**ptmab Prothymosin alpha-B in Danio rerio**

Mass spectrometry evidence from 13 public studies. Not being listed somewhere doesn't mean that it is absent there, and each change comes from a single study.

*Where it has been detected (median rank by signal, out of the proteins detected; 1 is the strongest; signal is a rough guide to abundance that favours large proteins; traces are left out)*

- endothelial cells; no. 88 of 2000 (1 study)
- PAC2 cells; no. 300 of 6400 (1 study)
- brain; no. 140 of 800 (1 study)
- liver; no. 370 of 5200 (1 study)
- telencephalon; no. 120 of 420 (2 studies, 39 to 210)
- eye; no. 330 of 2700 (1 study)
- tectum and habenula; no. 210 of 720 (1 study)
- embryo; no. 1100 of 7700 (1 study)
- larva; no. 490 of 1300 (3 studies, 160 to 960)
- medulla oblongata; no. 410 of 580 (1 study)
- atrium; no. 1500 of 5300 (1 study)
- ventricle; no. 1700 of 5000 (1 study)
- larval trunk; no. 2300 of 5700 (1 study)